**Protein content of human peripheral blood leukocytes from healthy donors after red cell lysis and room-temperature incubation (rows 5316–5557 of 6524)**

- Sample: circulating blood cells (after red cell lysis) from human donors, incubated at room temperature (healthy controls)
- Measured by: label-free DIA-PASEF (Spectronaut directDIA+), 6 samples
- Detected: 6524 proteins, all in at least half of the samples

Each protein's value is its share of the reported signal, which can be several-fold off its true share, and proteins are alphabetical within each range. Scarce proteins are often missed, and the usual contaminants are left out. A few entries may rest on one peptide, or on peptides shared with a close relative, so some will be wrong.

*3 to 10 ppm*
Alanine--tRNA ligase, mitochondrial (AARS2); ATP-binding cassette sub-family D member 1 (ABCD1); Actin-related protein 6 (ACTR6); Activin receptor type-1 (ACVR1); Adhesion G-protein coupled receptor G1 (ADGRG1); Acireductone dioxygenase (ADI1); Afamin (AFM); Alpha-aminoadipic semialdehyde dehydrogenase (ALDH7A1); DNA dC->dU-editing enzyme APOBEC-3A (APOBEC3A); ADP-ribosylation factor-like protein 5A (ARL5A); Autophagy-related protein 9A (ATG9A); Baculoviral IAP repeat-containing protein 2 (BIRC2); Bridge-like lipid transfer protein family member 3B (BLTP3B); Bromodomain-containing protein 9 (BRD9); Breast cancer metastasis-suppressor 1 (BRMS1); Peregrin (BRPF1); UPF0449 protein C19orf25 (C19orf25); Uncharacterized protein C1orf50 (C1orf50); C3a anaphylatoxin chemotactic receptor (C3AR1); Complement C5 (C5); Calcium/calmodulin-dependent protein kinase type IV (CAMK4); E3 ubiquitin-protein ligase Hakai (CBLL1); Carbonyl reductase [NADPH] 3 (CBR3); Coiled-coil domain-containing protein 134 (CCDC134); Coiled-coil domain-containing protein 186 (CCDC186); Coiled-coil domain-containing protein 25 (CCDC25); Protein Daple (CCDC88C); Cyclin-H (CCNH); Cyclin-K (CCNK); Centriole, cilia and spindle-associated protein (CCSAP).
CD180 antigen (CD180); Cell division cycle protein 27 homolog (CDC27); Centrosome-associated protein CEP250 (CEP250); Complement factor H-related protein 1 (CFHR1); Cyclic GMP-AMP synthase (CGAS); Chromodomain-helicase-DNA-binding protein 1 (CHD1); Serine/threonine-protein kinase Chk2 (CHEK2); Citramalyl-CoA lyase, mitochondrial (CLYBL); Ubiquinone biosynthesis monooxygenase COQ6, mitochondrial (COQ6); Cytochrome c oxidase assembly protein COX20, mitochondrial (COX20); Protein cereblon (CRBN); Cytokine receptor common subunit beta (CSF2RB); Cytoplasmic tRNA 2-thiolation protein 2 (CTU2); Pre-mRNA-splicing factor CWC22 homolog (CWC22); NADH-cytochrome b5 reductase 2 (CYB5R2); Dephospho-CoA kinase domain-containing protein (DCAKD); C-myc promoter-binding protein (DENND4A); ATP-dependent RNA helicase DHX30 (DHX30); DnaJ homolog subfamily B member 14 (DNAJB14); D-aminoacyl-tRNA deacylase 2 (DTD2); Dymeclin (DYM); Pro-epidermal growth factor (EGF); Eukaryotic translation initiation factor 4E-binding protein 3 (EIF4EBP3); Mitochondrial enolase superfamily member 1 (ENOSF1); Alpha-endosulfine (ENSA); Transcription and mRNA export factor ENY2 (ENY2); Band 4.1-like protein 3 (EPB41L3); Enhancer of polycomb homolog 1 (EPC1); Epiplakin (EPPK1); ELKS/Rab6-interacting/CAST family member 1 (ERC1).
General transcription and DNA repair factor IIH helicase subunit XPD (ERCC2); ESF1 homolog (ESF1); Exosome complex component CSL4 (EXOSC1); Exosome complex component RRP46 (EXOSC5); Protein FAM234A (FAM234A); Protein FAM8A1 (FAM8A1); Fatty acyl-CoA reductase 1 (FAR1); F-box/LRR-repeat protein 8 (FBXL8); F-BAR and double SH3 domains protein 1 (FCHSD1); Forkhead box protein O3 (FOXO3); FERM domain-containing protein 4B (FRMD4B); Protein GAPT (GAPT); Beta-1,3-galactosyl-O-glycosyl-glycoprotein beta-1,6-N-acetylglucosaminyltransferase (GCNT1); Guanine nucleotide-binding protein subunit beta-5 (GNB5); Guanine nucleotide-binding protein G(I)/G(S)/G(O) subunit gamma-8 (GNG8); G patch domain-containing protein 11 (GPATCH11); Glutathione S-transferase Mu 5 (GSTM5); General transcription factor IIH subunit 5 (GTF2H5); HAUS augmin-like complex subunit 5 (HAUS5); HEAT repeat-containing protein 5A (HEATR5A); HLA class II histocompatibility antigen, DQ alpha 1 chain (HLA-DQA1); Interferon-related developmental regulator 1 (IFRD1); Insulin-like growth factor-binding protein 7 (IGFBP7); Immunoglobulin heavy variable 5-51 (IGHV5-51); Immunoglobulin kappa variable 1D-33 (IGKV1D-33/IGKV1-33); Interleukin-18 receptor 1 (IL18R1); Inhibitor of growth protein 3 (ING3); Integrator complex subunit 14 (INTS14); Importin-13 (IPO13); Ras GTPase-activating-like protein IQGAP3 (IQGAP3).
Integrin beta-5 (ITGB5); Integrin beta-7 (ITGB7); Inositol 1,4,5-trisphosphate-gated calcium channel ITPR3 (ITPR3); Transcription factor JunD (JUND); Kelch repeat and BTB domain-containing protein 2 (KBTBD2); BTB/POZ domain-containing protein KCTD18 (KCTD18); BTB/POZ domain-containing protein KCTD21 (KCTD21); Kelch-like ECH-associated protein 1 (KEAP1); Uncharacterized protein KIAA1143 (KIAA1143); Krueppel-like factor 13 (KLF13); Kelch domain-containing protein 4 (KLHDC4); Kelch-like protein 2 (KLHL2); Lysosomal-associated transmembrane protein 5 (LAPTM5); Linker for activation of T-cells family member 1 (LAT); Leptin receptor gene-related protein (LEPROT); LHFPL tetraspan subfamily member 2 protein (LHFPL2); LIM domain-containing protein 1 (LIMD1); Protein LLP homolog (LLPH); Lysyl oxidase homolog 3 (LOXL3); Volume-regulated anion channel subunit LRRC8D (LRRC8D); Core histone macro-H2A.2 (MACROH2A2); Microtubule-associated protein 1A (MAP1A); Mitogen-activated protein kinase kinase kinase kinase 2 (MAP4K2); Mitogen-activated protein kinase 8 (MAPK8); MAPK associated protein 1 (MAPKAP1); E3 ubiquitin-protein ligase MARCHF5 (MARCHF5); Meiosis regulator and mRNA stability factor 1 (MARF1); Multiple coagulation factor deficiency protein 2 (MCFD2); Nuclear protein MDM1 (MDM1); Uroporphyrinogen-III synthase (Mgu).
E3 ubiquitin-protein ligase makorin-1 (MKRN1); Vacuolar fusion protein MON1 homolog B (MON1B); Large ribosomal subunit protein mL53 (MRPL53); Small ribosomal subunit protein uS10m (MRPS10); Small ribosomal subunit protein uS15m (MRPS15); Small ribosomal subunit protein mS25 (MRPS25); Male-specific lethal 1 homolog (MSL1); Methenyltetrahydrofolate synthase domain-containing protein (MTHFSD); Mitotic-spindle organizing protein 1 (MZT1); N-alpha-acetyltransferase 16, NatA auxiliary subunit (NAA16); N-alpha-acetyltransferase 35, NatC auxiliary subunit (NAA35); RNA cytidine acetyltransferase (NAT10); Protein NDRG3 (NDRG3); NADH dehydrogenase [ubiquinone] 1 alpha subcomplex assembly factor 8 (NDUFAF8); NADH dehydrogenase [ubiquinone] 1 beta subcomplex subunit 6 (NDUFB6); MKI67 FHA domain-interacting nucleolar phosphoprotein (NIFK); Nipped-B-like protein (NIPBL); Nucleoside diphosphate kinase, mitochondrial (NME4); Nucleolar protein 9 (NOP9); Non-structural maintenance of chromosomes element 3 homolog (NSMCE3); Nuclear ubiquitous casein and cyclin-dependent kinase substrate 1 (NUCKS1); Nucleoporin NUP188 (NUP188); Outer dense fiber protein 2 (ODF2); 3-oxoacyl-[acyl-carrier-protein] synthase, mitochondrial (OXSM); PAN2-PAN3 deadenylation complex catalytic subunit PAN2 (PAN2); Probable proline--tRNA ligase, mitochondrial (PARS2); Protein PAT1 homolog 1 (PATL1); Platelet endothelial aggregation receptor 1 (PEAR1); N-acetylmuramoyl-L-alanine amidase (PGLYRP2); Lysine-specific demethylase PHF2 (PHF2).
E3 SUMO-protein ligase PIAS1 (PIAS1); Pleckstrin homology domain-containing family B member 2 (PLEKHB2); Pleckstrin homology domain-containing family O member 1 (PLEKHO1); Polyamine-modulated factor 1 (PMF1); DNA polymerase delta subunit 2 (POLD2); DNA polymerase delta subunit 3 (POLD3); DNA-directed RNA polymerase I subunit RPA43 (POLR1F); POU domain, class 2, transcription factor 1 (POU2F1); Periphilin-1 (PPHLN1); Protein phosphatase 1 regulatory subunit 3B (PPP1R3B); Serine/threonine-protein phosphatase 2A 56 kDa regulatory subunit beta isoform (PPP2R5B); PR domain zinc finger protein 10 (PRDM10); cAMP-dependent protein kinase type I-beta regulatory subunit (PRKAR1B); PRKR-interacting protein 1 (PRKRIP1); Pumilio homolog 1 (PUM1); Parvalbumin alpha (PVALB); Ras-specific guanine nucleotide-releasing factor RalGPS2 (RALGPS2); Retinoblastoma-associated protein (RB1); Raftlin (RFTN1); Ribosomal oxygenase 2 (RIOX2); Required for meiotic nuclear division protein 1 homolog (RMND1); Reactive oxygen species modulator 1 (ROMO1); Ribonuclease P protein subunit p30 (RPP30); Regulation of nuclear pre-mRNA domain-containing protein 2 (RPRD2); Ribosomal protein S6 kinase beta-2 (RPS6KB2); Remodeling and spacing factor 1 (RSF1); Protein strawberry notch homolog 1 (SBNO1); Splicing regulator SDE2 (SDE2); Epimerase family protein SDR39U1 (SDR39U1); Protein transport protein Sec61 subunit gamma (SEC61G).
Sentrin-specific protease 1 (SENP1); Small EDRK-rich factor 2 (SERF2); Serpin H1 (SERPINH1); SH2 domain-containing protein 1A (SH2D1A); Single Ig IL-1-related receptor (SIGIRR); Signal-regulatory protein gamma (SIRPG); Mitochondrial glutamate carrier 1 (SLC25A22); Proton myo-inositol cotransporter (SLC2A13); Zinc transporter 6 (SLC30A6); Proton-coupled amino acid transporter 1 (SLC36A1); Mothers against decapentaplegic homolog 1 (SMAD1); SWI/SNF-related matrix-associated actin-dependent regulator of chromatin subfamily D member 1 (SMARCD1); Structural maintenance of chromosomes protein 5 (SMC5); Nonsense-mediated mRNA decay factor SMG7 (SMG7); Nuclear body protein SP140 (SP140); Transcription factor Sp2 (SP2); Sperm-associated antigen 1 (SPAG1); Spatacsin (SPG11); START domain-containing protein 10 (STARD10); Signal transducer and activator of transcription 4 (STAT4); Spermatid perinuclear RNA-binding protein (STRBP); Syntaxin-binding protein 1 (STXBP1); Translational activator of cytochrome c oxidase 1 (TACO1); Transport and Golgi organization protein 6 homolog (TANGO6); Deoxyribonuclease TATDN3 (TATDN3); Tax1-binding protein 3 (TAX1BP3); TBC1 domain family member 14 (TBC1D14); Transcription elongation factor, mitochondrial (TEFM); Fructose-2,6-bisphosphatase TIGAR (TIGAR); Mitochondrial import inner membrane translocase subunit Tim10 (TIMM10).
Transmembrane 7 superfamily member 3 (TM7SF3); Transmembrane protein 222 (TMEM222); Transmembrane protein with metallophosphoesterase domain (TMPPE); Tumor necrosis factor ligand superfamily member 13 (TNFSF13); Mitochondrial import receptor subunit TOM6 homolog (TOMM6); TNF receptor-associated factor 3 (TRAF3); Trafficking protein particle complex subunit 14 (TRAPPC14); T cell receptor gamma constant 1 (TRGC1); Hamartin (TSC1); TSC22 domain family protein 1 (TSC22D1); Tetraspanin-33 (TSPAN33); UBAP1-MVB12-associated (UMA)-domain containing protein 1 (UMAD1); Uracil phosphoribosyltransferase homolog (UPRT); Ubiquinol-cytochrome c reductase complex assembly factor 2 (UQCC2); Vascular cell adhesion protein 1 (VCAM1); Tryptophan--tRNA ligase, mitochondrial (WARS2); WASH complex subunit 2C (WASHC2C); WD repeat-containing protein 41 (WDR41); WD and tetratricopeptide repeats protein 1 (WDTC1); ATPase WRNIP1 (WRNIP1); Splicing factor YJU2 (YJU2); Palmitoyltransferase ZDHHC6 (ZDHHC6); Zinc finger TRAF-type-containing protein 1 (ZFTRAF1); Protrudin (ZFYVE27); Zinc finger protein with KRAB and SCAN domains 1 (ZKSCAN1); Zinc finger MIZ domain-containing protein 1 (ZMIZ1); Zinc finger MYND-type containing 8 (ZMYND8); Zinc finger protein 106 (ZNF106); Zinc finger protein 143 (ZNF143); Zinc finger protein 428 (ZNF428).
Zinc finger protein 687 (ZNF687); Protein zwilch homolog (ZWILCH).